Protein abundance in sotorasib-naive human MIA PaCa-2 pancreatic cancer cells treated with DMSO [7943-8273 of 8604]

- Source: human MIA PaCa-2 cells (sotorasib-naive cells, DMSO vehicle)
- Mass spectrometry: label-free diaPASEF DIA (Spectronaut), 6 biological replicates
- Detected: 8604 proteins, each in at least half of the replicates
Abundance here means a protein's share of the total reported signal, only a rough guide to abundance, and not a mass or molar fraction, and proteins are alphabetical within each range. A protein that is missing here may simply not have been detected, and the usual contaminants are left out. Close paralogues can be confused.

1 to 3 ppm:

| gene | protein name |
| --- | --- |
| 014 |  |
| A0A6Q8PFP0 | Cyclin N-terminal domain-containing protein |
| ABCA8 | ABC-type organic anion transporter ABCA8 |
| ABHD3 | Phospholipase ABHD3 |
| ABLIM2 | Actin-binding LIM protein 2 |
| ABO | Histo-blood group ABO system transferase |
| ACAP3 | Arf-GAP with coiled-coil, ANK repeat and PH domain-containing protein 3 |
| ACVR1 | Activin receptor type-1 |
| ACVR2A | Activin receptor type-2A |
| ADCY9 | Adenylate cyclase type 9 |
| ADGRG1 | Adhesion G-protein coupled receptor G1 |
| ALK | ALK tyrosine kinase receptor |
| AMN | Protein amnionless |
| AMY1B/AMY1C/AMY1A | Alpha-amylase 1B |
| ANO8 | Anoctamin-8 |
| ANXA9 | Annexin A9 |
| APBB2 | Amyloid beta precursor protein binding family B member 2 |
| APLF | Aprataxin and PNK-like factor |
| ARHGEF3 | Rho guanine nucleotide exchange factor 3 |
| ARVCF | Splicing regulator ARVCF |
| ATP1B2 | Sodium/potassium-transporting ATPase subunit beta-2 |
| ATP2A1 | Sarcoplasmic/endoplasmic reticulum calcium ATPase 1 |
| ATP7A | Copper-transporting ATPase 1 |
| ATXN7 | Ataxin-7 |
| AUTS2 | Autism susceptibility gene 2 protein |
| AVEN | Cell death regulator Aven |
| B3GNT9 | UDP-GlcNAc:betaGal beta-1,3-N-acetylglucosaminyltransferase 9 |
| BBLN | Bublin coiled-coil protein |
| BBX | HMG box transcription factor BBX |
| BCAM | Basal cell adhesion molecule |
| BCORL1 | BCL-6 corepressor-like protein 1 |
| BGN | Biglycan |
| BMP7 | Bone morphogenetic protein 7 |
| C15orf39 | Uncharacterized protein C15orf39 |
| C1QTNF6 | Complement C1q tumor necrosis factor-related protein 6 |
| CARD10 | Caspase recruitment domain-containing protein 10 |
| CCDC174 | Coiled-coil domain-containing protein 174 |
| CCDC91 | Coiled-coil domain-containing protein 91 |
| CCDC92 | Coiled-coil domain-containing protein 92 |
| CCP110 | Centriolar coiled-coil protein of 110 kDa |
| CCSER2 | Serine-rich coiled-coil domain-containing protein 2 |
| CDC42EP5 | Cdc42 effector protein 5 |
| CDX1 | Homeobox protein CDX-1 |
| CEP89 | Centrosomal protein of 89 kDa |
| CERCAM | Inactive glycosyltransferase 25 family member 3 |
| CFH | Complement factor H |
| CHCHD7 | Coiled-coil-helix-coiled-coil-helix domain-containing protein 7 |
| CHD3 | Chromodomain-helicase-DNA-binding protein 3 |
| CHFR | E3 ubiquitin-protein ligase CHFR |
| CHP2 | Calcineurin B homologous protein 2 |
| CIBAR1 | CBY1-interacting BAR domain-containing protein 1 |
| CLDN2 | Claudin-2 |
| CLIC3 | Chloride intracellular channel protein 3 |
| COL12A1 | Collagen alpha-1(XII) chain |
| COL4A1 | Collagen alpha-1(IV) chain |
| COP1 | E3 ubiquitin-protein ligase COP1 |
| CPLX1 | Complexin-1 |
| CRACDL | CRACD-like protein |
| CRYM | Ketimine reductase mu-crystallin |
| CTNNBIP1 | Beta-catenin-interacting protein 1 |
| CTSS | Cathepsin S |
| CYB5R2 | NADH-cytochrome b5 reductase 2 |
| DAGLA | Diacylglycerol lipase-alpha |
| DAPK1 | Death-associated protein kinase 1 |
| DCAF12 | DDB1- and CUL4-associated factor 12 |
| DENND4A | C-myc promoter-binding protein |
| DGCR6L | Protein DGCR6L |
| DHRS2 | Dehydrogenase/reductase SDR family member 2, mitochondrial |
| DMWD | Dystrophia myotonica WD repeat-containing protein |
| DNM1 | Dynamin-1 |
| DOP1A | Protein DOP1A |
| DZIP3 | E3 ubiquitin-protein ligase DZIP3 |
| E2F5 | Transcription factor E2F5 |
| EAF1 | ELL-associated factor 1 |
| EIF4E3 | Eukaryotic translation initiation factor 4E type 3 |
| EIF4EBP2 | Eukaryotic translation initiation factor 4E-binding protein 2 |
| ELF3 | ETS-related transcription factor Elf-3 |
| ENO1 | Enolase 1 |
| ENPP4 | Bis(5'-adenosyl)-triphosphatase ENPP4 |
| ENTPD4 | Ectonucleoside triphosphate diphosphohydrolase 4 |
| EXPH5 | Exophilin-5 |
| FAM107B | Protein FAM107B |
| FAM3B | Protein FAM3B |
| FANCM | Fanconi anemia group M protein |
| FBXL3 | F-box/LRR-repeat protein 3 |
| FHIP1A | FHF complex subunit HOOK-interacting protein 1A |
| FHIP2B | FHF complex subunit HOOK-interacting protein 2B |
| FILIP1L | Filamin A-interacting protein 1-like |
| FIZ1 | Flt3-interacting zinc finger protein 1 |
| FNIP1 | Folliculin-interacting protein 1 |
| FSTL1 | Follistatin-related protein 1 |
| FUT5 | 4-galactosyl-N-acetylglucosaminide 3-alpha-L-fucosyltransferase FUT5 |
| FZR1 | Fizzy-related protein homolog |
| GAB1 | GRB2-associated-binding protein 1 |
| GALC | Galactocerebrosidase |
| GASK1B | Golgi-associated kinase 1B |
| GATA2 | Endothelial transcription factor GATA-2 |
| GBP1 | Guanylate-binding protein 1 |
| GCNT1 | Beta-1,3-galactosyl-O-glycosyl-glycoprotein beta-1,6-N-acetylglucosaminyltransferase |
| GCNT3 | Beta-1,3-galactosyl-O-glycosyl-glycoprotein beta-1,6-N-acetylglucosaminyltransferase 3 |
| GFOD1 | Glucose-fructose oxidoreductase domain-containing protein 1 |
| GGT7 | Glutathione hydrolase 7 |
| GLOD5 | Glyoxalase domain-containing protein 5 |
| GLYCTK | Glycerate kinase |
| GNAO1 | Guanine nucleotide-binding protein G(o) subunit alpha |
| GNPTAB | N-acetylglucosamine-1-phosphotransferase subunits alpha/beta |
| GOLT1A | Vesicle transport protein GOT1A |
| GPNMB | Transmembrane glycoprotein NMB |
| GPS2 | G protein pathway suppressor 2 |
| GTF2IRD1 | General transcription factor II-I repeat domain-containing protein 1 |
| GTF3A | Transcription factor IIIA |
| HAL | Histidine ammonia-lyase |
| HCLS1 | Hematopoietic lineage cell-specific protein |
| HECA | Headcase protein homolog |
| HMBOX1 | Homeobox-containing protein 1 |
| IDNK | Probable gluconokinase |
| IFI16 | Gamma-interferon-inducible protein 16 |
| IFIT3 | Interferon-induced protein with tetratricopeptide repeats 3 |
| IFT20 | Intraflagellar transport protein 20 homolog |
| IFT70A/IFT70B | Intraflagellar transport protein 70A |
| INIP | SOSS complex subunit C |
| IPMK | Inositol polyphosphate multikinase |
| IRF9 | Interferon regulatory factor 9 |
| ITPRIPL2 | Inositol 1,4,5-trisphosphate receptor-interacting protein-like 2 |
| KCTD7 | BTB/POZ domain-containing protein KCTD7 |
| KIF3C | Kinesin-like protein KIF3C |
| KLHL20 | Kelch-like protein 20 |
| KLHL22 | Kelch-like protein 22 |
| KLK10 | Kallikrein-10 |
| KRT7 | Keratin, type II cytoskeletal 7 |
| L1CAM | Neural cell adhesion molecule L1 |
| LAMB2 | Laminin subunit beta-2 |
| LAMC2 | Laminin subunit gamma-2 |
| LARGE2 | Xylosyl- and glucuronyltransferase LARGE2 |
| LDHD | Probable D-lactate dehydrogenase, mitochondrial |
| LEPROT | Leptin receptor gene-related protein |
| LGALS7 | Galectin-7 |
| LIMK2 | LIM domain kinase 2 |
| LIPE | Hormone-sensitive lipase |
| LMBRD1 | Lysosomal cobalamin transport escort protein LMBD1 |
| LPIN2 | Phosphatidate phosphatase LPIN2 |
| LRATD1 | Protein LRATD1 |
| LRRC28 | Leucine-rich repeat-containing protein 28 |
| LRRC42 | Leucine-rich repeat-containing protein 42 |
| LTO1 | Protein LTO1 homolog |
| LZTS2 | Leucine zipper putative tumor suppressor 2 |
| MAGED4 | Melanoma-associated antigen D4 |
| MANSC1 | MANSC domain-containing protein 1 |
| MAOB | Amine oxidase [flavin-containing] B |
| MAP1A | Microtubule associated protein 1A |
| MAPT | Microtubule-associated protein |
| MAST2 | Microtubule-associated serine/threonine-protein kinase 2 |
| MAST3 | Microtubule-associated serine/threonine-protein kinase 3 |
| MATN2 | Matrilin-2 |
| MBD2 | Methyl-CpG-binding domain protein 2 |
| MCFD2 | Multiple coagulation factor deficiency protein 2 |
| MEGF8 | Multiple epidermal growth factor-like domains protein 8 |
| MEP1B | Meprin A subunit beta |
| MGAT4A | Alpha-1,3-mannosyl-glycoprotein 4-beta-N-acetylglucosaminyltransferase A |
| MIGA1 | Mitoguardin 1 |
| MISP3 | Uncharacterized protein MISP3 |
| MLXIP | MLX-interacting protein |
| MNT | Max-binding protein MNT |
| MPZL2 | Myelin protein zero-like protein 2 |
| MRTFA | Myocardin related transcription factor A |
| MSLN | Mesothelin |
| MT1A | Metallothionein-1A |
| MTMR11 | Myotubularin-related protein 11 |
| MTNAP1 | Mitochondrial nucleoid-associated protein 1 |
| MTUS1 | Microtubule-associated tumor suppressor 1 |
| MYBPC3 | Myosin-binding protein C, cardiac-type |
| MYH4 | Myosin-4 |
| MYL1 | Myosin light chain 1/3, skeletal muscle isoform |
| MYO9A | Unconventional myosin-IXa |
| N4BP2L2 | NEDD4 binding protein 2 like 2 |
| NAPB | Beta-soluble NSF attachment protein |
| NAT9 | Alpha/beta-tubulin-N-acetyltransferase 9 |
| NCOA7 | Nuclear receptor coactivator 7 |
| NGRN | Neugrin |
| NLRP2 | NACHT, LRR and PYD domains-containing protein 2 |
| NPHP3 | Nephrocystin-3 |
| NR1H3 | Oxysterols receptor LXR-alpha |
| NRBF2 | Nuclear receptor-binding factor 2 |
| NRBP2 | Nuclear receptor-binding protein 2 |
| NRP2 | Neuropilin-2 |
| NUAK2 | NUAK family SNF1-like kinase 2 |
| OAF | Out at first protein homolog |
| OAS1 | 2'-5'-oligoadenylate synthase 1 |
| ODC1 | Ornithine decarboxylase |
| OGG1 | N-glycosylase/DNA lyase |
| OSCP1 | Protein OSCP1 |
| OTUB2 | Ubiquitin thioesterase OTUB2 |
| PACS2 | Phosphofurin acidic cluster sorting protein 2 |
| PAM | Peptidyl-glycine alpha-amidating monooxygenase |
| PBLD | Phenazine biosynthesis-like domain-containing protein |
| PCGF2 | Polycomb group RING finger protein 2 |
| PCGF3 | Polycomb group RING finger protein 3 |
| PDE8A | High affinity cAMP-specific and IBMX-insensitive 3',5'-cyclic phosphodiesterase 8A |
| PDX1 | Pancreas/duodenum homeobox protein 1 |
| PGGHG | Protein-glucosylgalactosylhydroxylysine glucosidase |
| PHLPP1 | PH domain leucine-rich repeat-containing protein phosphatase 1 |
| PJA1 | E3 ubiquitin-protein ligase Praja-1 |
| PKP1 | Plakophilin-1 |
| PLA2G4F | Cytosolic phospholipase A2 zeta |
| PLAAT3 | Phospholipase A and acyltransferase 3 |
| PLEKHA4 | Pleckstrin homology domain-containing family A member 4 |
| PLEKHG4 | Puratrophin-1 |
| PPP2R3A | Serine/threonine-protein phosphatase 2A regulatory subunit B'' subunit alpha |
| PRELP | Prolargin |
| PRKACB | cAMP-dependent protein kinase catalytic subunit beta |
| PRKCE | Protein kinase C epsilon type |
| PROSER1 | Proline and serine-rich protein 1 |
| PRR5 | Proline-rich protein 5 |
| PTK2B | Protein-tyrosine kinase 2-beta |
| PTPRS | Receptor-type tyrosine-protein phosphatase S |
| RAB11FIP4 | Rab11 family-interacting protein 4 |
| RAB3IP | Rab-3A-interacting protein |
| RALGPS2 | Ras-specific guanine nucleotide-releasing factor RalGPS2 |
| RASA4 | Ras GTPase-activating protein 4 |
| RBP7 | Retinoid-binding protein 7 |
| RBSN | Rabenosyn-5 |
| RFLNA | Refilin-A |
| RFTN1 | Raftlin |
| RFXANK | DNA-binding protein RFXANK |
| RIC1 | Guanine nucleotide exchange factor subunit RIC1 |
| RILP | Rab-interacting lysosomal protein |
| RNF41 | E3 ubiquitin-protein ligase NRDP1 |
| RNF6 | E3 ubiquitin-protein ligase RNF6 |
| RPS6KC1 | Ribosomal protein S6 kinase delta-1 |
| RRAGD | Ras-related GTP-binding protein D |
| RWDD2B | RWD domain-containing protein 2B |
| S100A8 | Protein S100-A8 |
| S100B | Protein S100-B |
| SCLT1 | Sodium channel and clathrin linker 1 |
| SEC14L4 | SEC14-like protein 4 |
| SECISBP2L | Selenocysteine insertion sequence-binding protein 2-like |
| SEMG1 | Semenogelin-1 |
| SENP6 | Sentrin-specific protease 6 |
| SERGEF | Secretion-regulating guanine nucleotide exchange factor |
| SERPINE2 | Glia-derived nexin |
| SFR1 | Swi5-dependent recombination DNA repair protein 1 homolog |
| SH3BP2 | SH3 domain-binding protein 2 |
| SLC15A1 | Solute carrier family 15 member 1 |
| SLC16A2 | Monocarboxylate transporter 8 |
| SLC29A2 | Equilibrative nucleoside transporter 2 |
| SLC39A4 | Zinc transporter ZIP4 |
| SLC41A2 | Solute carrier family 41 member 2 |
| SLC44A3 | Choline transporter-like protein 3 |
| SLC44A4 | Choline transporter-like protein 4 |
| SLC66A3 | Solute carrier family 66 member 3 |
| SLC7A8 | Large neutral amino acids transporter small subunit 2 |
| SLX4IP | Protein SLX4IP |
| SMARCD3 | SWI/SNF-related matrix-associated actin-dependent regulator of chromatin subfamily D member 3 |
| SMIM22 | Small integral membrane protein 22 |
| SMYD2 | N-lysine methyltransferase SMYD2 |
| SNAPC3 | snRNA-activating protein complex subunit 3 |
| SNX16 | Sorting nexin-16 |
| SNX33 | Sorting nexin-33 |
| SPATA2 | Spermatogenesis-associated protein 2 |
| SRD5A1 | 3-oxo-5-alpha-steroid 4-dehydrogenase 1 |
| SREBF2 | Sterol regulatory element-binding protein 2 |
| SSH2 | Protein phosphatase Slingshot homolog 2 |
| ST6GALNAC1 | Alpha-N-acetylgalactosaminide alpha-2,6-sialyltransferase 1 |
| STEAP2 | Metalloreductase STEAP2 |
| STK17B | Serine/threonine-protein kinase 17B |
| STN1 | CST complex subunit STN1 |
| SULT2A1 | Sulfotransferase 2A1 |
| TATDN3 | Deoxyribonuclease TATDN3 |
| TBC1D30 | TBC1 domain family member 30 |
| TBX3 | T-box transcription factor TBX3 |
| TCEAL5/TCEAL3 | Transcription elongation factor A protein-like 5 |
| TENM2 | Teneurin-2 |
| TERF1 | Telomeric repeat-binding factor 1 |
| TGFBR1 | TGF-beta receptor type-1 |
| THBS3 | Thrombospondin-3 |
| THEMIS2 | Protein THEMIS2 |
| THUMPD2 | U6 snRNA (guanine-N(2))-methyltransferase THUMPD2 |
| TINAGL1 | Tubulointerstitial nephritis antigen-like |
| TLR1 | Toll-like receptor 1 |
| TMCO3 | Transmembrane and coiled-coil domain-containing protein 3 |
| TMEM101 | Transmembrane protein 101 |
| TMEM38A | Trimeric intracellular cation channel type A |
| TMT1A | Thiol S-methyltransferase TMT1A |
| TMTC4 | Protein O-mannosyl-transferase TMTC4 |
| TNFRSF1B | Tumor necrosis factor receptor superfamily member 1B |
| TNFRSF21 | Tumor necrosis factor receptor superfamily member 21 |
| TPK1 | Thiamine pyrophosphokinase 1 |
| TPPP3 | Tubulin polymerization-promoting protein family member 3 |
| TRAF3 | TNF receptor-associated factor 3 |
| TRAF4 | TNF receptor-associated factor 4 |
| TRAPPC14 | Trafficking protein particle complex subunit 14 |
| TRIB3 | Tribbles homolog 3 |
| TRIM29 | Tripartite motif-containing protein 29 |
| TRIM44 | Tripartite motif-containing protein 44 |
| TRMT2B | tRNA (uracil-5-)-methyltransferase homolog B |
| TSPYL2 | Testis-specific Y-encoded-like protein 2 |
| TTC22 | Tetratricopeptide repeat protein 22 |
| TTC8 | Tetratricopeptide repeat domain 8 |
| TTYH2 | Protein tweety homolog 2 |
| TWSG1 | Twisted gastrulation protein homolog 1 |
| TYMP | Thymidine phosphorylase |
| UBXN8 | UBX domain-containing protein 8 |
| USP37 | Ubiquitin carboxyl-terminal hydrolase 37 |
| USP43 | Ubiquitin carboxyl-terminal hydrolase 43 |
| USP6NL | USP6 N-terminal-like protein |
| UVSSA | UV-stimulated scaffold protein A |
| VDR | Vitamin D3 receptor |
| WWC1 | Protein KIBRA |
| ZBTB17 | Zinc finger and BTB domain-containing protein 17 |
| ZC3H12A | Endoribonuclease ZC3H12A |
| ZC3H12D | Probable ribonuclease ZC3H12D |
| ZFP64 | Zinc finger protein 64 |
| ZFPM1 | Zinc finger protein ZFPM1 |
| ZHX1-C8orf76/C8orf76 | Zinc fingers and homeoboxes protein 1, isoform 2 |
| ZIC2 | Zinc finger protein ZIC 2 |
| ZKSCAN8 | Zinc finger protein with KRAB and SCAN domains 8 |
| ZNF184 | Zinc finger protein 184 |
| ZNF317 | Zinc finger protein 317 |
| ZNF35 | Zinc finger protein 35 |
| ZNF407 | Zinc finger protein 407 |
| ZNF462 | Zinc finger protein 462 |
| ZNF566 | Zinc finger protein 566 |
| ZNF616 | Zinc finger protein 616 |
| ZNF658B/ZNF658 | Zinc finger protein 658B |
| ZNF696 | Zinc finger protein 696 |
| ZNF730 | Putative zinc finger protein 730 |
| ZNF761 | Zinc finger protein 761 |
| ZNF770 | Zinc finger protein 770 |
| ZNF8 | Zinc finger protein 8 |
| ZRANB1 | Ubiquitin thioesterase ZRANB1 |
| ZRSR2 | U2 small nuclear ribonucleoprotein auxiliary factor 35 kDa subunit-related protein 2 |